Mus musculus Ermard (ER membrane-associated RNA degradation)

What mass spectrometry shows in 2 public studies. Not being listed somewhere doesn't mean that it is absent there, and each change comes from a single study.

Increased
primary CD4+ T cells from mice transduced with a Foxk1 vector vs primary CD4+ T cells from mice transduced with an empty vector | FOXK1 overexpression vs empty vector, both activated with CD3/CD28 for 48 h | 2.3x (n=4)
oocytes isolated from mouse ovaries | postnatal day 5 vs day 2 | quantified only in P5 (n=6)
oocytes isolated from mouse ovaries | postnatal day 10 vs day 5 | 5.1x (n=6)